Theileria annulata erythrocyte-stage parasite proteins purified from infected bovine blood

Theileria annulata is a tick-borne apicomplexan parasite of cattle. Schizonts in leukocytes release merozoites, which invade red blood cells and develop there into the forms often called piroplasms, the stage taken up by ticks. In this study, parasites were recovered from the blood of an infected cow. Leukocytes were filtered out, the red cells were lysed by glycerol and hypotonic shock, and the parasite pellet was washed. Proteins were matched to the parasite's protein database.

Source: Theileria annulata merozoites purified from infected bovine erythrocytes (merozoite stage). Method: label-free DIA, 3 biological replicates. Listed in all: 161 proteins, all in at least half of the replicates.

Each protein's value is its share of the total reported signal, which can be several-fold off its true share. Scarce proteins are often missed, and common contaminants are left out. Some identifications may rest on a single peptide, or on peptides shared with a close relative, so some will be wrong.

| symbol | description | amount (%) | detected in |
| --- | --- | --- | --- |
| TA05975 | Uncharacterized protein | 12 | 2/3 |
| TA14155 | Histone H2A | 11 | 3/3 |
| TA14450 | Citrate synthase | 3.8 | 3/3 |
| TAT_000081300 | ATP-dependent RNA helicase | 2.5 | 2/3 |
| TA07290 | Histone H2B | 1.5 | 3/3 |
| TA08265 | Histone H2B | 1.4 | 3/3 |
| TAT_000141600 | Heat shock 70 kDa protein | 1.4 | 3/3 |
| TA21045 | Uncharacterized protein | 1.4 | 3/3 |
| TAT_000040300 | Uncharacterized protein | 1.3 | 3/3 |
| TA10465 | Phosphoglycerate mutase, putative | 1.3 | 2/3 |
| OMSA-1 | Major merozoite surface antigen | 1.3 | 3/3 |
| TA20060 | fructose-bisphosphate aldolase | 1.2 | 3/3 |
| TA12815 | 60S acidic ribosomal protein p2, putative | 1.1 | 2/3 |
| TA16050 | SfiI-subtelomeric related protein family member, putative | 1.1 | 3/3 |
| TA07135 | RAN binding protein 1, putative | 1.1 | 3/3 |
| TA08355 | 26S proteasome regulatory subunit, putative | 1.1 | 3/3 |
| TA10535 | Histone H4 | 0.98 | 3/3 |
| TAT_000124800 | Metallo-protease, putative | 0.93 | 3/3 |
| TA19385 | 40s ribosomal protein s16, putative | 0.91 | 2/3 |
| TA13100 | Signal recognition particle receptor alpha subunit, putative | 0.81 | 3/3 |
| TA04565 | Uncharacterized protein | 0.79 | 3/3 |
| TA13810 | 23 kDa piroplasm membrane protein | 0.77 | 2/3 |
| TA05980 | Molecular chaperone, putative | 0.76 | 2/3 |
| TA14185 | ATP-dependent RNA helicase, putative | 0.7 | 2/3 |
| TA06105 | SNF2-family protein (Chromodomain-helicase-DNA-binding protein 1 homologue), putative | 0.65 | 3/3 |
| TAT_000161200 | Ts-chitose type 23 kDa piroplasm surface-like protein, putative | 0.65 | 3/3 |
| TA07845 | Histone H2A | 0.63 | 3/3 |
| TA06720 | Elongation factor 1-alpha | 0.59 | 3/3 |
| TAT_000333600 | 26S proteasome regulatory subunit, putative | 0.55 | 3/3 |
| TAT_000218800 | Molecular chaperone, possible | 0.52 | 2/3 |
| Q9N620 | Merozoite-piroplasm surface antigen Tams1 | 0.49 | 3/3 |
| TA15570 | Signal peptide containing protein | 0.45 | 3/3 |
| TA10425 | Enolase | 0.45 | 2/3 |
| TA20850 | Ribosomal protein l6, putative | 0.44 | 3/3 |
| TAT_000266400 | Ribonucleoside-diphosphate reductase | 0.42 | 2/3 |
| TA05615 | Uncharacterized protein | 0.41 | 3/3 |
| TA16635 | Superoxide dismutase | 0.38 | 3/3 |
| TAT_000098200 | Polymorphic antigen-like protein, putative | 0.37 | 2/3 |
| TA13850 | Profilin | 0.36 | 2/3 |
| TA15445 | Tpr-related protein family member, putative | 0.35 | 2/3 |
| TAT_000119600 | Uncharacterized protein | 0.32 | 3/3 |
| TAT_000206000 | Long-chain acyl-coa synthetase, putative | 0.32 | 2/3 |
| TA11270 | 40S ribosomal protein S7 | 0.31 | 2/3 |
| TA12105 | Heat shock protein 90 | 0.3 | 3/3 |
| TAT_000081900 | Brix domain containing protein, putative | 0.3 | 2/3 |
| TAT_000017700 | Long-chain-fatty-acid--coa ligase, putative | 0.29 | 3/3 |
| TAT_000272600 | TPR repeat/Tetratricopeptide repeat/Anaphase-promoting complex, cyclosome, subunit 3, putative | 0.29 | 2/3 |
| TAT_000244400 | Uncharacterized protein | 0.28 | 2/3 |
| TAT_000261500 | Clathrin heavy chain | 0.28 | 2/3 |
| TAT_000069200 | Rhoptry-associated protein, putative | 0.28 | 3/3 |
| TAT_000271100 | Porin | 0.27 | 2/3 |
| TA08145 | Glyceraldehyde-3-phosphate dehydrogenase | 0.27 | 3/3 |
| TA12110 | ADP-ribosylation factor | 0.27 | 3/3 |
| TA04735 | High-mobility-group (HMG) protein, putative | 0.26 | 3/3 |
| TA12390 | 40S ribosomal protein S11, putative | 0.26 | 2/3 |
| TA13460 | 40S ribosomal protein S6 | 0.26 | 2/3 |
| TAT_000242500 | Cysteine proteinase, tacP, putative | 0.24 | 3/3 |
| TA09675 | Uncharacterized protein | 0.24 | 3/3 |
| TA07525 | DEAD-family helicase, putative | 0.24 | 3/3 |
| Tams1 | Merozoite-piroplasm surface antigen | 0.23 | 3/3 |
| TA06865 | GTP-binding nuclear protein | 0.23 | 2/3 |
| TA20460 | tryptophan--tRNA ligase | 0.23 | 2/3 |
| TA17715 | 60S ribosomal protein l25, putative | 0.22 | 2/3 |
| TAT_000191400 | Falcilysin, putative | 0.22 | 3/3 |
| TA07840 | Histone H3 | 0.22 | 3/3 |
| A0A0R9RQ94 | Merozoite-piroplasm surface antigen Tams1 | 0.22 | 3/3 |
| TAT_000084500 | Eukaryotic translation initiation factor 2 alpha subunit, putative | 0.21 | 2/3 |
| TAT_000145900 | Uncharacterized protein | 0.21 | 3/3 |
| TA02715 | Uncharacterized protein | 0.21 | 2/3 |
| TAT_000361000 | Heat shock 70 kDa protein | 0.2 | 3/3 |
| TA12705 | Thioredoxin domain-containing protein | 0.2 | 2/3 |
| TAT_000200300 | Vesicle-fusing ATPase | 0.2 | 2/3 |
| TA14665 | Uncharacterized protein | 0.2 | 3/3 |
| TAT_000087200 | Rab GTPAse, putative | 0.2 | 3/3 |
| TAT_000278900 | ATP synthase subunit H/Alba, putative | 0.2 | 2/3 |
| TA16305 | Translation elongation factor E1-F beta, putative | 0.19 | 3/3 |
| TA12920 | (Subtelomeric) ABC-transporter protein family member, putative | 0.19 | 2/3 |
| TA05015 | Uncharacterized protein | 0.19 | 2/3 |
| TA09185 | FACT complex subunit SSRP1 | 0.18 | 2/3 |
| TAT_000255600 | Protein disulphide isomerase, putative | 0.18 | 3/3 |
| TAT_000366600 | Small ribosomal subunit protein uS2, Q4U8U5_Theileria_Small ribosomal subunit protein uS2 | 0.18 | 2/3 |
| TAT_000270900 | 60S ribosomal protein l28, putative | 0.18 | 2/3 |
| TA10615 | Uncharacterized protein | 0.18 | 2/3 |
| TAT_000382100 | Nucleoplasmin, putative | 0.18 | 2/3 |
| TA04815 | Uncharacterized protein | 0.17 | 3/3 |
| TAT_000148700 | Uncharacterized protein | 0.17 | 2/3 |
| TA15230 | Nucleolar, RNA-binding protein, putative | 0.17 | 3/3 |
| TA05465 | Uncharacterized protein | 0.17 | 2/3 |
| Q9NIB7 | Merozoite-piroplasm surface antigen Tams1 | 0.17 | 2/3 |
| TA21110 | 60S ribosomal protein l11a, putative | 0.15 | 2/3 |
| TAT_000311600 | Uncharacterized protein | 0.15 | 2/3 |
| TAT_000293300 | Uncharacterized protein | 0.14 | 2/3 |
| TA12445 | Eukaryotic translation initiation factor 3 subunit H | 0.14 | 2/3 |
| TA02825 | 60S ribosomal protein L14, putative | 0.14 | 2/3 |
| TA10915 | Pyruvate kinase | 0.14 | 2/3 |
| TA05220 | Glucose-6-phosphate-1-dehydrogenase, putative | 0.14 | 2/3 |
| TAT_000316400 | Thioredoxin | 0.14 | 2/3 |
| TAT_000284900 | Fad-dependent glycerol-3-phosphate dehydrogenase, putative | 0.13 | 2/3 |
| TAT_000321200 | Eukaryotic translation initiation factor 3 subunit B | 0.13 | 2/3 |
| TAT_000244800 | Signal peptide containing protein | 0.13 | 3/3 |
| TA19600 | Peptidyl-prolyl cis-trans isomerase | 0.13 | 3/3 |
| TA14660 | Integral membrane protein | 0.12 | 2/3 |
| TA08955 | Small GTPase, putative | 0.12 | 2/3 |
| TAT_000222600 | Alba, putative | 0.11 | 2/3 |
| TA16400 | CCT-theta | 0.11 | 2/3 |
| TA14090 | T. parva transmembrane protein 17 homologue, putative | 0.11 | 2/3 |
| TA20405 | Elongation factor 2, putative | 0.11 | 2/3 |
| TAT_000242100 | Cysteine proteinase, tacP, putative | 0.11 | 2/3 |
| TAT_000107700 | Haloacid dehalogenase-like family hydrolase, putative | 0.11 | 2/3 |
| TA04190 | DEAD-box family helicase, putative | 0.11 | 2/3 |
| TA09180 | 60S ribosomal L1/L10a protein, putative | 0.11 | 3/3 |
| TAT_000136700 | 60S ribosomal subunit protein L18, putative | 0.1 | 2/3 |
| TA11570 | ADP/ATP translocase | 0.1 | 2/3 |
| TAT_000211400 | Peptidyl-prolyl cis-trans isomerase | 0.1 | 2/3 |
| TA18615 | ATP synthase subunit alpha | 0.1 | 2/3 |
| TA03455 | Succinate dehydrogenase (Flavoprotein) subunit, putative | 0.1 | 2/3 |
| TA04505 | 40S ribosomal protein S28, putative | 0.1 | 2/3 |
| TAT_000048800 | aspartate carbamoyltransferase | 0.097 | 2/3 |
| TAT_000311300 | 40S ribosomal protein S20, putative | 0.096 | 2/3 |
| TAT_000191200 | Falcilysin, putative | 0.094 | 2/3 |
| TAV_000146700 | Transmembrane protein 33 | 0.094 | 2/3 |
| TAT_000040000 | Gmp reductase, putative | 0.092 | 3/3 |
| TA06555 | Co-chaperone (GrpE homologue), putative | 0.091 | 2/3 |
| TA21330 | Glycerol-3-phosphate dehydrogenase | 0.09 | 2/3 |
| TA10515 | 40S ribosomal protein S4 | 0.09 | 2/3 |
| TA17250 | Peroxiredoxin 1, putative | 0.089 | 2/3 |
| TAT_000056400 | 60S ribosomal protein l3, putative | 0.087 | 2/3 |
| TAT_000096000 | 60S ribosomal protein L35, putative | 0.087 | 2/3 |
| TA16275 | Eukaryotic translation initiation factor 3 subunit I | 0.086 | 2/3 |
| TA04590 | Proliferating cell nuclear antigen | 0.086 | 2/3 |
| TA07650 | Guanine-nucleotide binding protein, putative | 0.085 | 2/3 |
| TAT_000043000 | Aminopeptidase n, putative | 0.082 | 3/3 |
| TAT_000262900 | ubiquitinyl hydrolase 1 | 0.08 | 2/3 |
| TAT_000177000 | Cytochrome C, putative, Q4UEA0_Theileria_Cytochrome c | 0.076 | 3/3 |
| TA06845 | Heat-shock protein, putative | 0.075 | 2/3 |
| TAT_000354400 | Isocitrate dehydrogenase | 0.074 | 2/3 |
| TAT_000332800 | 60S ribosomal protein L13, putative | 0.073 | 2/3 |
| TA11470 | RNA helicase | 0.072 | 2/3 |
| TA06655 | Phosphoglycerate kinase | 0.068 | 2/3 |
| TAT_000210400 | inorganic diphosphatase | 0.067 | 2/3 |
| TA19690 | dihydrolipoyllysine-residue succinyltransferase | 0.064 | 2/3 |
| TA12000 | Ribosomal protein s29, putative | 0.063 | 2/3 |
| TAT_000239400 | NTF2 domain-containing protein | 0.059 | 2/3 |
| TAT_000034300 | 60S acidic ribosomal protein P0 | 0.059 | 2/3 |
| TA10240 | Eukaryotic translation initiation factor 3 subunit C | 0.058 | 2/3 |
| TAT_000156400 | Uncharacterized protein | 0.057 | 2/3 |
| TAT_000364400 | Amino acid transporter | 0.053 | 2/3 |
| TAT_000091300 | WD domain, G-beta repeat, putative | 0.053 | 2/3 |
| TA13885 | Signal peptide containing protein | 0.049 | 3/3 |
| TAT_000064600 | Dynamin family, putative | 0.049 | 2/3 |
| TA02550 | Glycogen synthase kinase, putative | 0.047 | 2/3 |
| TAT_000288000 | Malate:quinone oxidoreductase, putative | 0.042 | 2/3 |
| TA12755 | Small nuclear ribonucleoprotein associated protein b, putative | 0.037 | 2/3 |
| TAT_000163500 | DNA replication licensing factor MCM2 | 0.033 | 2/3 |
| TAT_000359700 | Uncharacterized protein | 0.031 | 2/3 |
| TA14905 | Eukaryotic peptide chain release factor subunit 1 | 0.026 | 2/3 |
| TAT_000235200 | T-complex protein 1 subunit eta | 0.023 | 2/3 |
| TA20515 | DNA replication licensing factor Mcm2, putative | 0.02 | 2/3 |
| TAT_000026700 | Glycerol-3-phosphate acyltransferase, putative | 0.019 | 2/3 |
| TAT_000326200 | Proteasome subunit, putative | 0.016 | 2/3 |
| TAT_000291900 | Uncharacterized protein | 0.016 | 2/3 |

Alongside histones and chaperones, the list contains several surface antigens of the erythrocyte stage: the major merozoite surface antigen, Tams1 and the 23 kDa piroplasm membrane protein. Glycolytic enzymes such as aldolase, phosphoglycerate mutase and enolase are also prominent. Relatively few parasite proteins (161) were quantified, so low-abundance proteins are likely to be missing.